Danio rerio EMILIN-1-A (emilin1a)

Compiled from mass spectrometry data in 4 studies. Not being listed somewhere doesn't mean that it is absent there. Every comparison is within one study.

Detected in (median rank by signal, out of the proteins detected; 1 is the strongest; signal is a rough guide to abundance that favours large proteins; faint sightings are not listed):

- larval trunk: rank 1700 of 6800 (1 study)
- atrium: rank 1900 of 5300 (1 study)
- ventricle: rank 1900 of 5000 (1 study)
- embryo: rank 4900 of 7700 (1 study)

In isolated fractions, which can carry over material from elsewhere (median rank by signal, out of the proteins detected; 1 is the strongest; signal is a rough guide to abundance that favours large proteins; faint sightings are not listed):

- heart ventricle, decellularized extracellular matrix: rank 86 of 360 (1 study)

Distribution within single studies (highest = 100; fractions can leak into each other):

- fractions of heart ventricle: decellularized extracellular matrix 100, half-decellularized extracellular matrix 43

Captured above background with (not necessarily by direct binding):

- fully decellularized vs native whole ventricles [ventricles of adult zebrafish hearts]: quantified only in fully decellularized (n=3)
- half-decellularized vs native whole ventricles [ventricles of adult zebrafish hearts]: quantified only in half decellularized (n=3)